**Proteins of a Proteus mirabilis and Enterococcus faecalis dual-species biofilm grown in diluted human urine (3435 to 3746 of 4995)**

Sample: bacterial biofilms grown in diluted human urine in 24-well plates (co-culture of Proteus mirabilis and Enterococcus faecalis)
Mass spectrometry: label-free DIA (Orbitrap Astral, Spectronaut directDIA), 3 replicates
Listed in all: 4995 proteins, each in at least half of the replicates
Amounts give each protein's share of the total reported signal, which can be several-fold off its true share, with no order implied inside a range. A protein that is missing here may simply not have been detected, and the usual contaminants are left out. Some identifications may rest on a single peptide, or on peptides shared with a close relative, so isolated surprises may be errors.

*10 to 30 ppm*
caiA, Crotonobetainyl-CoA reductase from Proteus mirabilis
chbG, Chitooligosaccharide deacetylase from Proteus mirabilis
fdhD, Sulfur carrier protein FdhD from Proteus mirabilis
leuD, 3-isopropylmalate dehydratase small subunit from Proteus mirabilis
lpxH, UDP-2,3-diacylglucosamine hydrolase from Proteus mirabilis
maf, dTTP/UTP pyrophosphatase from Enterococcus faecalis
nuoB, NADH-quinone oxidoreductase subunit B from Proteus mirabilis
pmfC, Outer membrane usher protein PmfC from Proteus mirabilis
priB, Replication restart protein PriB from Proteus mirabilis
proB, Glutamate 5-kinase from Enterococcus faecalis
pyrDB, Dihydroorotate dehydrogenase B (NAD(+)), catalytic subunit from Enterococcus faecalis
recO, DNA repair protein RecO from Enterococcus faecalis
rnhB, Ribonuclease HII from Proteus mirabilis
selU, tRNA 2-selenouridine synthase from Proteus mirabilis
trmA, tRNA/tmRNA (uracil-C(5))-methyltransferase from Proteus mirabilis
WP_000006816.1, 1-deoxy-D-xylulose-5-phosphate synthase
WP_000019194.1, putrescine/proton symporter PlaP
WP_000034402.1, cysteine synthase A
WP_000043612.1, GDP-L-fucose synthase
WP_000050789.1, nucleoid-associated protein YejK
WP_000052796.1, alkyl hydroperoxide reductase subunit C
WP_000072533.1, septum site-determining protein MinC
WP_000083021.1, protein lysine acetyltransferase
WP_000084632.1, molybdenum cofactor biosynthesis protein B
WP_000093271.1, PTS mannitol transporter subunit IICBA
WP_000110954.1, murein tripeptide/oligopeptide ABC transporter ATP-binding protein OppD
WP_000115888.1, ClbS/DfsB family four-helix bundle protein
WP_000121468.1, NADPH-dependent 2,4-dienoyl-CoA reductase
WP_000125016.1, (d)CMP kinase
WP_000131040.1, choline BCCT transporter BetT
WP_000140327.1, 30S ribosomal protein S1
WP_000187545.1, ubiquinone biosynthesis regulatory protein kinase UbiB
WP_000196879.1, ammonia-forming nitrite reductase cytochrome c552 subunit
WP_000218217.1, glyoxalase III HchA
WP_000218480.1, erythrose-4-phosphate dehydrogenase
WP_000227959.1, bifunctional demethylmenaquinone methyltransferase/2-methoxy-6-polyprenyl-1,4-benzoquinol methylase UbiE
WP_000242755.1, cAMP-activated global transcriptional regulator CRP
WP_000247881.1, NADH-quinone oxidoreductase subunit C/D
WP_000263098.1, DNA-directed RNA polymerase subunit beta
WP_000275346.1, xylulokinase
WP_000284277.1, fumarylacetoacetate hydrolase family protein
WP_000301727.1, glucose-6-phosphate dehydrogenase
WP_000312479.1, FtsH protease activity modulator HflK
WP_000334221.1, amidophosphoribosyltransferase
WP_000372240.1, glutamate decarboxylase
WP_000374004.1, bifunctional L-1,2-propanediol dehydrogenase/glycerol dehydrogenase
WP_000383407.1, DNA helicase II
WP_000386733.1, NADH-quinone oxidoreductase subunit NuoB
WP_000426124.1, YfbU family protein
WP_000428627.1, carbamate kinase
WP_000460357.1, ribosome rescue GTPase HflX
WP_000467098.1, YbaB/EbfC family nucleoid-associated protein
WP_000467180.1, cytochrome o ubiquinol oxidase subunit I
WP_000511015.1, phage shock protein PspA
WP_000522415.1, potassium binding protein Kbp
WP_000526706.1, mannitol dehydrogenase family protein
WP_000532923.1, YebC/PmpR family DNA-binding transcriptional regulator
WP_000586720.1, tellurite resistance methyltransferase TehB
WP_000612982.1, FAD-binding and (Fe-S)-binding domain-containing protein
WP_000623142.1, phosphoenolpyruvate-protein phosphotransferase PtsI
WP_000624295.1, L-serine ammonia-lyase
WP_000627995.1, nucleotide 5'-monophosphate nucleosidase PpnN
WP_000654937.1, P fimbrial usher protein PapC
WP_000682995.1, murein tripeptide ABC transporter substrate-binding protein MppA
WP_000739679.1, glycosyltransferase
WP_000742109.1, thiamine-phosphate kinase
WP_000746478.1, macrolide transporter subunit MacA
WP_000784838.1, cytochrome c peroxidase
WP_000800457.1, peptidylprolyl isomerase SurA
WP_000800512.1, bifunctional 4-hydroxy-2-oxoglutarate aldolase/2-dehydro-3-deoxy-phosphogluconate aldolase
WP_000802518.1, rod shape-determining protein MreC
WP_000815434.1, 6-phosphogluconolactonase
WP_000816471.1, phosphopentomutase
WP_000818114.1, translation elongation factor Ts
WP_000818603.1, nucleoid occlusion factor SlmA
WP_000836083.1, Zn-dependent oxidoreductase
WP_000857405.1, O-acetyl-ADP-ribose deacetylase
WP_000874230.1
WP_000880185.1, imidazole glycerol phosphate synthase subunit HisF
WP_000908034.1, Fe-S cluster assembly protein SufD
WP_000934823.1, protein translocase subunit SecD
WP_000963501.1, pyruvate dehydrogenase complex dihydrolipoyllysine-residue acetyltransferase
WP_000978105.1, polysaccharide export protein Wza
WP_001008535.1, 3-oxoacyl-ACP reductase FabG
WP_001018494.1, sodium/proline symporter PutP
WP_001025326.1, arginine--tRNA ligase
WP_001026418.1, cytochrome c maturation protein CcmE
WP_001043146.1, pyruvate/proton symporter CstA
WP_001044673.1, XcbB/CpsF family capsular polysaccharide biosynthesis protein
WP_001045530.1, 23S rRNA (cytidine(2498)-2'-O)-methyltransferase RlmM
WP_001054527.1, transcription termination factor Rho
WP_001062128.1, methionine adenosyltransferase
WP_001098384.1, tol-pal system-associated acyl-CoA thioesterase
WP_001138904.1, nucleotide binding protein YajQ
WP_001176294.1, GTP cyclohydrolase II
WP_001181473.1, 2-oxoglutarate dehydrogenase E1 component
WP_001187819.1, arabinose ABC transporter ATP-binding protein AraG
WP_001196477.1, dipeptide ABC transporter ATP-binding protein
WP_001198388.1, trigger factor
WP_001202164.1, cysteine/glutathione ABC transporter ATP-binding protein/permease CydC
WP_001217338.1, GMP reductase
WP_001234777.1, dCTP deaminase
WP_001240584.1, formate dehydrogenase N subunit beta
WP_001275702.1, preprotein translocase subunit SecE
WP_001277142.1, acyl-CoA thioesterase YigI
WP_001287497.1, N(6)-hydroxylysine O-acetyltransferase IucB
WP_001288134.1, formate hydrogenlyase subunit HycE
WP_001293344.1, HslU--HslV peptidase ATPase subunit
WP_001295378.1, UPF0149 family protein YgfB
WP_001295469.1, 4-hydroxy-tetrahydrodipicolinate synthase
WP_001295931.1, chromosome partition protein MukE
WP_001297966.1, ribose ABC transporter substrate-binding protein RbsB
WP_001298497.1, deoxyribose-phosphate aldolase
WP_001298571.1, glycyl-radical enzyme activating protein
WP_001298606.1, dienelactone hydrolase family protein
WP_001304419.1, type I DNA topoisomerase
WP_001305238.1, two-component system response regulator GlrR
WP_001327806.1, lipid-binding membrane homeostasis protein YebT
WP_001346533.1, arginine deiminase
WP_001350462.1
WP_001351065.1, MFS transporter
WP_001441952.1, phage shock protein PspD
WP_001443200.1, DNA helicase IV
WP_001518711.1, colibactin hybrid non-ribosomal peptide synthetase/type I polyketide synthase ClbB
WP_001524296.1, ornithine decarboxylase SpeF
WP_002354774.1, type II toxin-antitoxin system PemK/MazF family toxin
WP_002355232.1, HAD family phosphatase
WP_002355363.1, ferrous iron transport protein B
WP_002355464.1, helix-turn-helix domain-containing protein
WP_002355647.1, cold-shock protein
WP_002355701.1, GNAT family N-acetyltransferase
WP_002355943.1, NCS2 family permease
WP_002356529.1, type II CAAX endopeptidase family protein
WP_002356618.1, thymidine kinase
WP_002356686.1, FtsW/RodA/SpoVE family cell cycle protein
WP_002356708.1, undecaprenyl-diphosphate phosphatase
WP_002356910.1, glycosyltransferase family 2 protein
WP_002356920.1, lipopolysaccharide biosynthesis protein
WP_002357399.1, ABC transporter ATP-binding protein
WP_002357431.1, MerR family transcriptional regulator
WP_002357553.1, ABC transporter ATP-binding protein
WP_002357573.1, hypothetical protein
WP_002357655.1, PRD domain-containing protein
WP_002357705.1, CvpA family protein
WP_002357746.1, MFS transporter
WP_002357783.1, hypothetical protein
WP_002358764.1, amino acid ABC transporter ATP-binding protein
WP_002360016.1, prenyltransferase
WP_002360454.1, sugar ABC transporter permease
WP_002360492.1, hypothetical protein
WP_002361149.1, chitinase
WP_002361269.1, WxL domain-containing protein
WP_002361372.1, GRP family sugar transporter
WP_002362244.1, RidA family protein
WP_002362481.1, rhomboid family intramembrane serine protease
WP_002366997.1, glycoside hydrolase family 73 protein
WP_002367642.1, GNAT family N-acetyltransferase
WP_002369470.1, cyclic pyranopterin monophosphate synthase MoaC
WP_002370727.1
WP_002383057.1, amino acid ABC transporter permease
WP_002384763.1, AAA family ATPase
WP_002385048.1, MmcQ/YjbR family DNA-binding protein
WP_002385270.1, hypothetical protein
WP_002385445.1, ATP:cob(I)alamin adenosyltransferase
WP_002385677.1, 5-formyltetrahydrofolate cyclo-ligase
WP_002387472.1, ArgR family transcriptional regulator
WP_002387476.1, family 20 glycosylhydrolase
WP_002391629.1, tryptophan ABC transporter substrate-binding protein
WP_002392820.1, alkaline phosphatase family protein
WP_002404017.1, ATP-dependent DNA helicase RecG
WP_002410559.1
WP_002413302.1
WP_002413364.1
WP_002413456.1
WP_002413784.1
WP_002413857.1
WP_002414035.1
WP_002414122.1
WP_002414145.1, substrate-binding domain-containing protein
WP_002414266.1
WP_002414329.1
WP_004242584.1, metal ABC transporter permease
WP_004242631.1, FadR/GntR family transcriptional regulator
WP_004242697.1, 2OG-Fe(II) oxygenase
WP_004242881.1, ABC transporter permease
WP_004242957.1, multidrug transporter subunit MdtN
WP_004243058.1, PHP domain-containing protein
WP_004243074.1, septation protein A
WP_004243086.1, tRNA 2-thiocytidine(32) synthetase TtcA
WP_004243100.1, envelope stress response membrane protein PspB
WP_004243168.1, hypothetical protein
WP_004243171.1, AI-2E family transporter YdiK
WP_004243253.1, YchJ family protein
WP_004243426.1, mechanosensitive ion channel domain-containing protein
WP_004243435.1, phosphoribosylglycinamide formyltransferase
WP_004243459.1, PhoP/PhoQ regulator MgrB
WP_004243480.1, D-serine/D-alanine/glycine transporter
WP_004243609.1, DMSO/selenate family reductase complex B subunit
WP_004243685.1, NADH-quinone oxidoreductase subunit M
WP_004243725.1, LacI family DNA-binding transcriptional regulator
WP_004243748.1, YfcL family protein
WP_004243863.1, NO-inducible flavohemoprotein
WP_004244106.1, DciA family protein
WP_004244110.1, cell division protein FtsA
WP_004244191.1, sulfatase-like hydrolase/transferase
WP_004244207.1, PTS system mannose/fructose/sorbose family transporter subunit IID
WP_004244246.1, 1-phosphofructokinase
WP_004244453.1, molybdate ABC transporter permease subunit
WP_004244574.1, BPSS1780 family membrane protein
WP_004244693.1, sulfurtransferase TusE
WP_004244774.1, inner membrane protein YpjD
WP_004244797.1, (Na+)-NQR maturation NqrM
WP_004244812.1, LysR family transcriptional regulator
WP_004245074.1, HHA domain-containing protein
WP_004245149.1, ferredoxin-like protein
WP_004245183.1, Ni/Fe-hydrogenase cytochrome b subunit
WP_004245205.1, FKBP-type peptidyl-prolyl cis-trans isomerase
WP_004245241.1, DoxX family protein
WP_004245251.1, pirin family protein
WP_004245418.1, sigma 54-interacting transcriptional regulator
WP_004245653.1, DNA polymerase III subunit psi
WP_004245691.1, hydrogenase 4 membrane subunit
WP_004245870.1, BMC domain-containing protein
WP_004245875.1, TetR/AcrR family transcriptional regulator
WP_004246072.1, class Ib ribonucleoside-diphosphate reductase assembly flavoprotein NrdI
WP_004246114.1, transcription/translation regulatory transformer protein RfaH
WP_004246144.1, MurR/RpiR family transcriptional regulator
WP_004246276.1, metal-binding protein ZinT
WP_004246352.1, UDP-N-acetylglucosamine--undecaprenyl-phosphate N-acetylglucosaminephosphotransferase
WP_004246507.1, chromosomal replication initiator protein DnaA
WP_004246510.1, ribonuclease P protein component
WP_004246679.1, PTS transporter subunit EIIC
WP_004246711.1, iron chelate uptake ABC transporter family permease subunit
WP_004246740.1, tripartite tricarboxylate transporter permease
WP_004246859.1, molybdenum cofactor guanylyltransferase MobA
WP_004247102.1, flagellar biogenesis regulator UmoD
WP_004247825.1, DNA polymerase III subunit delta'
WP_004247995.1, acyl-CoA thioester hydrolase/BAAT C-terminal domain-containing protein
WP_004248207.1, choline transporter
WP_004248572.1, DNA mismatch repair endonuclease MutH
WP_004248675.1, PapC/FimD family outer membrane usher protein
WP_004248701.1, amino acid permease
WP_004248907.1, Maf family protein
WP_004249015.1, formate dehydrogenase subunit alpha
WP_004249416.1, metal-dependent hydrolase
WP_004249657.1, DUF484 domain-containing protein
WP_004249666.1, dTDP-4-amino-4,6-dideoxy-D-galactose acyltransferase
WP_004249709.1, primosomal protein N'
WP_004249835.1, PAAR domain-containing protein
WP_004250113.1, fimbrial protein
WP_004250941.1, fimbrial protein
WP_004251015.1, putrescine export ABC transporter permease SapB
WP_004252595.1, 4Fe-4S dicluster domain-containing protein
WP_004253075.1, hypothetical protein
WP_010713841.1
WP_012367438.1
WP_012367451.1, exonuclease subunit SbcD
WP_012367452.1, branched-chain amino acid transport system II carrier protein
WP_012367454.1
WP_012367472.1
WP_012367477.1, MFS transporter
WP_012367481.1, SmdA family multidrug ABC transporter permease/ATP-binding protein
WP_012367520.1, Y4yA family PLP-dependent enzyme
WP_012367590.1
WP_012367648.1
WP_012367697.1, arginine ABC transporter permease ArtM
WP_012367720.1, type VI secretion system protein TssA
WP_012367778.1
WP_012367868.1, Imm53 family immunity protein
WP_012367874.1
WP_012367876.1, hypothetical protein
WP_012367889.1
WP_012367905.1
WP_012367946.1, LysR family transcriptional regulator
WP_012367977.1, peptide ABC transporter substrate-binding protein
WP_012367996.1, isoprenylcysteine carboxylmethyltransferase family protein
WP_012368018.1
WP_012368070.1, tetrathionate respiration response regulator TtrR
WP_012368089.1, DUF3383 domain-containing protein
WP_012368104.1, SLC13 family permease
WP_012368150.1, colicin E5-related ribonuclease
WP_012368251.1, NADH oxidoreductase
WP_012368263.1
WP_012368267.1
WP_012368274.1
WP_012368283.1, anion permease
WP_012368461.1, regulatory protein RecX
WP_012368484.1
WP_012368486.1
WP_012368524.1, DNA-3-methyladenine glycosylase I
WP_012368535.1, type II toxin-antitoxin system VapB family antitoxin
WP_012368558.1
WP_012368601.1, phosphoethanolamine transferase
WP_012368624.1
WP_012368630.1
WP_012368641.1
WP_012368644.1
WP_012368654.1
WP_012368659.1, lipopolysaccharide heptosyltransferase RfaC
WP_012368676.1, DUF1454 family protein
WP_012368741.1, YhbP family protein
WP_012368795.1, IMPACT family protein
WP_012368888.1, DUF6685 family protein
WP_012368897.1, restriction endonuclease
WP_017827570.1, DsbA family protein
WP_024182233.1
WP_025188678.1
WP_033591767.1
WP_050955858.1, hypothetical protein
WP_170827695.1, 23S rRNA (guanosine(2251)-2'-O)-methyltransferase RlmB
WP_223231988.1, porin
xerD, Tyrosine recombinase XerD from Proteus mirabilis